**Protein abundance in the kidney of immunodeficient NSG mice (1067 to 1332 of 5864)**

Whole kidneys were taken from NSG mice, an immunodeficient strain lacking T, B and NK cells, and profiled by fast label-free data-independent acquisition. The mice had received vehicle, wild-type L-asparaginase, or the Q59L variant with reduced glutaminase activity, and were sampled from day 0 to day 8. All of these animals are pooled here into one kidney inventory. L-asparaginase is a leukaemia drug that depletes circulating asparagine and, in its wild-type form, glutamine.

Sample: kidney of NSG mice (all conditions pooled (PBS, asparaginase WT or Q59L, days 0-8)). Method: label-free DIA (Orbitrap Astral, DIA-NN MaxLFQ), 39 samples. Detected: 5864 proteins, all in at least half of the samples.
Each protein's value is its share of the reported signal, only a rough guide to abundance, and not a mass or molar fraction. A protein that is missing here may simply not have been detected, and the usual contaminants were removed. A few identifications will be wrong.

Symbol,Protein name,Share (%),Seen in
Picalm,Phosphatidylinositol-binding clathrin assembly protein,0.015,39/39
Slc51b,Organic solute transporter subunit beta,0.015,39/39
Ggct,Gamma-glutamylcyclotransferase,0.015,39/39
Api5,Apoptosis inhibitor 5,0.015,39/39
Tardbp,TAR DNA-binding protein 43,0.015,39/39
Ugt1a6,UDP-glucuronosyltransferase 1A6,0.015,39/39
Pdlim2,PDZ and LIM domain protein 2,0.015,39/39
Dync1h1,Cytoplasmic dynein 1 heavy chain 1,0.015,39/39
Nudt2,Bis(5'-nucleosyl)-tetraphosphatase [asymmetrical],0.015,39/39
Col6a3,Collagen alpha-3(VI) chain,0.015,39/39
Prps2,Ribose-phosphate pyrophosphokinase 2,0.015,39/39
Slc25a42,Mitochondrial coenzyme A transporter SLC25A42,0.015,39/39
Syncrip,Heterogeneous nuclear ribonucleoprotein Q,0.015,39/39
Rps23,Small ribosomal subunit protein uS12,0.015,39/39
Cyp4a12a,Cytochrome P450 4A12A,0.015,39/39
Gnas,Guanine nucleotide-binding protein G(s) subunit alpha isoforms XLas,0.015,39/39
Dnajc16,DnaJ homolog subfamily C member 16,0.015,23/39
Cast,Calpastatin,0.015,39/39
Otub1,Ubiquitin thioesterase OTUB1,0.015,39/39
Fech,"Ferrochelatase, mitochondrial",0.015,39/39
Ahcyl2,Putative adenosylhomocysteinase 3,0.015,39/39
Cavin2,Caveolae-associated protein 2,0.015,39/39
Rpl24,Large ribosomal subunit protein eL24,0.015,39/39
Ddc,Aromatic-L-amino-acid decarboxylase,0.015,39/39
Acot9,"Acyl-coenzyme A thioesterase 9, mitochondrial",0.015,39/39
Kmo,Kynurenine 3-monooxygenase,0.015,39/39
Psap,Prosaposin,0.015,39/39
Smpd2,Sphingomyelin phosphodiesterase 2,0.015,39/39
Aacs,Acetoacetyl-CoA synthetase,0.014,39/39
Cbs,Cystathionine beta-synthase,0.014,39/39
Slc5a8,Sodium-coupled monocarboxylate transporter 1,0.014,39/39
Hnrnph2,Heterogeneous nuclear ribonucleoprotein H2,0.014,39/39
Pex19,Peroxisomal biogenesis factor 19,0.014,39/39
Sorbs1,Sorbin and SH3 domain-containing protein 1,0.014,39/39
Sptbn2,Spectrin beta chain,0.014,39/39
Rtcb,RNA-splicing ligase RtcB homolog,0.014,39/39
Acat3,Acetyl-Coenzyme A acetyltransferase 3,0.014,39/39
Pepd,Xaa-Pro dipeptidase,0.014,39/39
Rab2a,Ras-related protein Rab-2A,0.014,39/39
C2cd5,C2 domain-containing protein 5,0.014,30/39
Clic5,Chloride intracellular channel protein 5,0.014,39/39
Erp44,Endoplasmic reticulum resident protein 44,0.014,39/39
Sh3bgrl,Adapter Sh3bgrl,0.014,39/39
Pcnp,PEST proteolytic signal-containing nuclear protein,0.014,39/39
Cbx3,Chromobox protein homolog 3,0.014,39/39
Hmgcs1,"Hydroxymethylglutaryl-CoA synthase, cytoplasmic",0.014,39/39
Afg2a,ATPase family gene 2 protein homolog A,0.014,38/39
Dnajb11,DnaJ homolog subfamily B member 11,0.014,39/39
Hnrnpul2,Heterogeneous nuclear ribonucleoprotein U-like protein 2,0.014,39/39
Bclaf1,Bcl-2-associated transcription factor 1,0.014,39/39
Aimp1,Aminoacyl tRNA synthase complex-interacting multifunctional protein 1,0.014,39/39
Ahsa1,Activator of 90 kDa heat shock protein ATPase homolog 1,0.014,39/39
Mrpl40,Large ribosomal subunit protein mL40,0.014,39/39
Scpep1,Retinoid-inducible serine carboxypeptidase,0.014,39/39
Ctnnd1,Catenin delta-1,0.014,39/39
Psmd9,26S proteasome non-ATPase regulatory subunit 9,0.014,39/39
Btf3,Transcription factor BTF3,0.014,39/39
Ube2k,Ubiquitin-conjugating enzyme E2 K,0.014,39/39
Lamp1,Lysosome-associated membrane glycoprotein 1,0.014,39/39
Slc25a15,Mitochondrial ornithine transporter 1,0.014,39/39
Rad23a,UV excision repair protein RAD23 homolog A,0.014,39/39
Isca2,"Iron-sulfur cluster assembly 2 homolog, mitochondrial",0.014,39/39
Dcps,m7GpppX diphosphatase,0.014,39/39
Slc25a21,Mitochondrial 2-oxodicarboxylate carrier,0.014,39/39
Iqgap1,Ras GTPase-activating-like protein IQGAP1,0.014,39/39
Lima1,LIM domain and actin-binding protein 1,0.014,39/39
Dbnl,Drebrin-like protein,0.014,39/39
Arf4,ADP-ribosylation factor 4,0.014,39/39
Dpp3,Dipeptidyl peptidase 3,0.014,39/39
Arg2,"Arginase-2, mitochondrial",0.014,35/39
Ap2b1,AP-2 complex subunit beta,0.014,39/39
Upf1,Regulator of nonsense transcripts 1,0.014,39/39
Atp5if1,"ATPase inhibitor, mitochondrial",0.014,37/39
Pmm2,Phosphomannomutase 2,0.014,39/39
Ndufb7,NADH dehydrogenase [ubiquinone] 1 beta subcomplex subunit 7,0.014,39/39
Des,Desmin,0.014,39/39
Tcea1,Transcription elongation factor A protein 1,0.014,39/39
Efhd2,EF-hand domain-containing protein D2,0.014,39/39
Dnpep,Aspartyl aminopeptidase,0.013,39/39
Gns,N-acetylglucosamine-6-sulfatase,0.013,39/39
Lyplal1,Lysophospholipase-like protein 1,0.013,39/39
Sacm1l,Phosphatidylinositol-3-phosphatase SAC1,0.013,39/39
Clmn,Calmin,0.013,39/39
Napg,Gamma-soluble NSF attachment protein,0.013,39/39
Khdrbs1,"KH domain-containing, RNA-binding, signal transduction-associated protein 1",0.013,39/39
Cbr4,3-oxoacyl-[acyl-carrier-protein] reductase,0.013,38/39
Dync1i2,Cytoplasmic dynein 1 intermediate chain 2,0.013,39/39
Cops7a,COP9 signalosome complex subunit 7a,0.013,39/39
Ddx3x,ATP-dependent RNA helicase DDX3X,0.013,39/39
Itih3,Inter-alpha-trypsin inhibitor heavy chain H3,0.013,39/39
Dlg1,Disks large homolog 1,0.013,39/39
Hars1,"Histidine--tRNA ligase, cytoplasmic",0.013,39/39
Timm44,Mitochondrial import inner membrane translocase subunit TIM44,0.013,39/39
Ndufb6,NADH dehydrogenase [ubiquinone] 1 beta subcomplex subunit 6,0.013,39/39
Gna13,Guanine nucleotide-binding protein subunit alpha-13,0.013,39/39
Septin7,Septin-7,0.013,39/39
Ndufaf6,"NADH dehydrogenase (ubiquinone) complex I, assembly factor 6",0.013,39/39
Asah1,Acid ceramidase,0.013,39/39
Gmfb,Glia maturation factor beta,0.013,39/39
Dync1li1,Cytoplasmic dynein 1 light intermediate chain 1,0.013,39/39
Mcee,"Methylmalonyl-CoA epimerase, mitochondrial",0.013,39/39
Cpne3,Copine-3,0.013,39/39
Nans,N-acetylneuraminate-9-phosphate synthase,0.013,39/39
Tmx2,Thioredoxin-related transmembrane protein 2,0.013,39/39
Txnrd1,"Thioredoxin reductase 1, cytoplasmic",0.013,39/39
Timm50,Mitochondrial import inner membrane translocase subunit TIM50,0.013,39/39
Rnps1,RNA-binding protein with serine-rich domain 1,0.013,39/39
Lars2,"Probable leucine--tRNA ligase, mitochondrial",0.013,39/39
Ppp2cb,Serine/threonine-protein phosphatase 2A catalytic subunit beta isoform,0.013,35/39
Serpinc1,Antithrombin-III,0.013,39/39
Sarnp,SAP domain-containing ribonucleoprotein,0.013,39/39
Mapre1,Microtubule-associated protein RP/EB family member 1,0.013,39/39
Washc2,WASH complex subunit 2,0.013,39/39
Samm50,Sorting and assembly machinery component 50 homolog,0.013,39/39
Glod5,Glyoxalase domain-containing protein 5,0.013,39/39
Ola1,Obg-like ATPase 1,0.013,39/39
Ca4,Carbonic anhydrase 4,0.013,39/39
Palld,Palladin,0.013,39/39
Chmp4b,Charged multivesicular body protein 4b,0.013,39/39
Hp1bp3,Heterochromatin protein 1-binding protein 3,0.013,39/39
Dnm2,Dynamin-2,0.013,39/39
Pfkm,"ATP-dependent 6-phosphofructokinase, muscle type",0.013,39/39
Ppp1cb,Serine/threonine-protein phosphatase PP1-beta catalytic subunit,0.013,39/39
Crkl,Crk-like protein,0.013,39/39
Bcap31,B-cell receptor-associated protein 31,0.013,39/39
Kras,GTPase KRas,0.013,39/39
Acss2,"Acetyl-coenzyme A synthetase, cytoplasmic",0.013,39/39
Cd2ap,CD2-associated protein,0.013,39/39
Rnf181,E3 ubiquitin-protein ligase RNF181,0.013,39/39
Ces2e,Pyrethroid hydrolase Ces2e,0.013,39/39
Arcn1,Coatomer subunit delta,0.013,39/39
Nudt12,NAD-capped RNA hydrolase NUDT12,0.013,39/39
Col6a2,Collagen alpha-2(VI) chain,0.013,39/39
Slc47a1,Multidrug and toxin extrusion protein 1,0.013,39/39
Npepps,Puromycin-sensitive aminopeptidase,0.013,39/39
Ppp1ca,Serine/threonine-protein phosphatase PP1-alpha catalytic subunit,0.013,39/39
Cdh16,Cadherin-16,0.013,39/39
Cand1,Cullin-associated NEDD8-dissociated protein 1,0.013,39/39
Tfam,"Transcription factor A, mitochondrial",0.013,39/39
Psmb3,Proteasome subunit beta type-3,0.013,39/39
Fabp5,Fatty acid-binding protein 5,0.013,39/39
Anxa13,Annexin A13,0.013,39/39
Lsm8,U6 snRNA-associated Sm-like protein LSm8,0.013,39/39
Gfm1,"Elongation factor G, mitochondrial",0.013,39/39
Palm3,Paralemmin-3,0.013,39/39
Acmsd,2-amino-3-carboxymuconate-6-semialdehyde decarboxylase,0.013,39/39
Acot12,Acetyl-coenzyme A thioesterase,0.013,39/39
Prpf19,Pre-mRNA-processing factor 19,0.013,39/39
Nid2,Nidogen-2,0.013,39/39
D2hgdh,"D-2-hydroxyglutarate dehydrogenase, mitochondrial",0.013,39/39
Lamb1,Laminin subunit beta-1,0.012,39/39
Lactb,"Serine beta-lactamase-like protein LACTB, mitochondrial",0.012,39/39
Ppp1r7,Protein phosphatase 1 regulatory subunit 7,0.012,39/39
Actr1a,Alpha-centractin,0.012,39/39
Arpc3,Actin-related protein 2/3 complex subunit 3,0.012,39/39
Cst3,Cystatin-C,0.012,39/39
Kif4,Chromosome-associated kinesin KIF4,0.012,34/39
H6pd,GDH/6PGL endoplasmic bifunctional protein,0.012,39/39
Mtnd1,NADH-ubiquinone oxidoreductase chain 1,0.012,38/39
Akr1b1,Aldo-keto reductase family 1 member B1,0.012,39/39
Nars1,"Asparagine--tRNA ligase, cytoplasmic",0.012,39/39
Neu1,Sialidase-1,0.012,39/39
Phyhd1,Phytanoyl-CoA dioxygenase domain-containing protein 1,0.012,39/39
Ubqln1,Ubiquilin-1,0.012,39/39
Sh3bgrl3,SH3 domain-binding glutamic acid-rich-like protein 3,0.012,32/39
Bicc1,Protein bicaudal C homolog 1,0.012,27/39
Snx9,Sorting nexin-9,0.012,39/39
Tubb2a,Tubulin beta-2A chain,0.012,39/39
Rab5b,Ras-related protein Rab-5B,0.012,39/39
Rtl1,Retrotransposon-like protein 1,0.012,38/39
Psmd11,26S proteasome non-ATPase regulatory subunit 11,0.012,39/39
Arl8b,ADP-ribosylation factor-like protein 8B,0.012,39/39
Srsf7,Serine/arginine-rich splicing factor 7,0.012,30/39
Ptgr2,Prostaglandin reductase 2,0.012,39/39
Mlycd,"Malonyl-CoA decarboxylase, mitochondrial",0.012,39/39
Psmd1,26S proteasome non-ATPase regulatory subunit 1,0.012,39/39
Hscb,Iron-sulfur cluster co-chaperone protein HscB,0.012,39/39
Htra2,"Serine protease HTRA2, mitochondrial",0.012,39/39
Hexb,Beta-hexosaminidase subunit beta,0.012,39/39
Gm4952,Glycine N-acyltransferase-like protein,0.012,38/39
Endog,"Endonuclease G, mitochondrial",0.012,39/39
Npl,N-acetylneuraminate lyase,0.012,39/39
Tbcb,Tubulin-folding cofactor B,0.012,39/39
Sephs2,"Selenide, water dikinase 2",0.012,39/39
Pawr,PRKC apoptosis WT1 regulator protein,0.012,39/39
Csde1,Cold shock domain-containing protein E1,0.012,39/39
Mtap,S-methyl-5'-thioadenosine phosphorylase,0.012,39/39
Dnajc12,DnaJ homolog subfamily C member 12,0.012,39/39
H2-Q10,"H-2 class I histocompatibility antigen, Q10 alpha chain",0.012,39/39
Ptpa,Serine/threonine-protein phosphatase 2A activator,0.012,39/39
Arpc1b,Actin-related protein 2/3 complex subunit 1B,0.012,39/39
Vps4b,Vacuolar protein sorting-associated protein 4B,0.012,39/39
Fau,Ubiquitin-like FUBI-ribosomal protein eS30 fusion protein,0.012,36/39
Eps15,Epidermal growth factor receptor substrate 15,0.012,39/39
Eif2s3x,"Eukaryotic translation initiation factor 2 subunit 3, X-linked",0.012,39/39
Ddx1,ATP-dependent RNA helicase DDX1,0.012,39/39
Copg1,Coatomer subunit gamma-1,0.012,39/39
Hrg,Histidine-rich glycoprotein,0.012,39/39
Myh11,Myosin-11,0.012,39/39
Czib,CXXC motif containing zinc binding protein,0.012,39/39
Bcl2l1,Bcl-2-like protein 1,0.012,39/39
L3hypdh,Trans-L-3-hydroxyproline dehydratase,0.012,39/39
Snap23,Synaptosomal-associated protein 23,0.012,39/39
Rab33b,Ras-related protein Rab-33B,0.012,30/39
Hyi,Putative hydroxypyruvate isomerase,0.012,39/39
Slfn14,Protein SLFN14,0.012,32/39
Gna11,Guanine nucleotide-binding protein subunit alpha-11,0.012,39/39
Bckdhb,"2-oxoisovalerate dehydrogenase subunit beta, mitochondrial",0.012,39/39
Ahsg,Alpha-2-HS-glycoprotein,0.012,36/39
Vps29,Vacuolar protein sorting-associated protein 29,0.012,39/39
Pitpnc1,Cytoplasmic phosphatidylinositol transfer protein 1,0.012,37/39
Rbpms2,RNA-binding protein with multiple splicing 2,0.012,39/39
Scin,Scinderin,0.012,39/39
Ubap2l,Ubiquitin-associated protein 2-like,0.012,39/39
Arfip1,Arfaptin-1,0.012,39/39
Ttn,Titin,0.012,39/39
Cyp51a1,Lanosterol 14-alpha demethylase,0.012,39/39
Tmem126a,Transmembrane protein 126A,0.012,39/39
Vapa,Vesicle-associated membrane protein-associated protein A,0.012,39/39
Sdhc,"Succinate dehydrogenase cytochrome b560 subunit, mitochondrial",0.012,36/39
Hspb1,Heat shock protein beta-1,0.012,39/39
Bola1,BolA-like protein 1,0.012,39/39
Me3,"NADP-dependent malic enzyme, mitochondrial",0.012,39/39
Fn3krp,Ketosamine-3-kinase,0.012,39/39
Cgref1,Cell growth regulator with EF hand domain protein 1,0.012,39/39
Ppa1,Inorganic pyrophosphatase,0.012,39/39
Mvp,Major vault protein,0.011,39/39
Acad12,"Acyl-Coenzyme A dehydrogenase family, member 12",0.011,39/39
Eif3h,Eukaryotic translation initiation factor 3 subunit H,0.011,39/39
Arhgdib,Rho GDP-dissociation inhibitor 2,0.011,39/39
Ablim1,Actin-binding LIM protein 1,0.011,39/39
Mup2,Major urinary protein 2,0.011,36/39
Ddah2,Putative hydrolase DDAH2,0.011,39/39
Ssb,Lupus La protein homolog,0.011,39/39
Tha1,L-threonine aldolase,0.011,39/39
Psmd12,26S proteasome non-ATPase regulatory subunit 12,0.011,39/39
Eif3k,Eukaryotic translation initiation factor 3 subunit K,0.011,39/39
Cdh1,Cadherin-1,0.011,39/39
Adh5,Alcohol dehydrogenase class-3,0.011,39/39
Arhgap1,Rho GTPase-activating protein 1,0.011,39/39
Snrpg,Small nuclear ribonucleoprotein G,0.011,39/39
Bzw1,eIF5-mimic protein 2,0.011,39/39
Bpgm,Bisphosphoglycerate mutase,0.011,39/39
Iars1,"Isoleucine--tRNA ligase, cytoplasmic",0.011,39/39
Rab11fip5,Rab11 family-interacting protein 5,0.011,39/39
Afdn,Afadin,0.011,39/39
Mpi,Mannose-6-phosphate isomerase,0.011,39/39
Stoml2,"Stomatin-like protein 2, mitochondrial",0.011,39/39
Plg,Plasminogen,0.011,39/39
Tbca,Tubulin-specific chaperone A,0.011,39/39
Slc33a1,Acetyl-coenzyme A transporter 1,0.011,39/39
Acsf3,"Malonate--CoA ligase ACSF3, mitochondrial",0.011,39/39
Icam1,Intercellular adhesion molecule 1,0.011,39/39
Uqcc3,Ubiquinol-cytochrome-c reductase complex assembly factor 3,0.011,39/39
Fmo2,Dimethylaniline monooxygenase [N-oxide-forming] 2,0.011,39/39
Trappc3,Trafficking protein particle complex subunit 3,0.011,39/39
Alyref,THO complex subunit 4,0.011,39/39
Lars1,"Leucine--tRNA ligase, cytoplasmic",0.011,39/39
Nucb2,Nucleobindin-2,0.011,39/39
Tjp1,Tight junction protein 1,0.011,39/39
Psmd3,26S proteasome non-ATPase regulatory subunit 3,0.011,39/39
Fasn,Fatty acid synthase,0.011,39/39
Hdgfl3,Hepatoma-derived growth factor-related protein 3,0.011,39/39
Rtn4ip1,"NAD(P)H oxidoreductase RTN4IP1, mitochondrial",0.011,39/39
Afg3l2,Mitochondrial inner membrane m-AAA protease component AFG3L2,0.011,39/39
Eif3l,Eukaryotic translation initiation factor 3 subunit L,0.011,39/39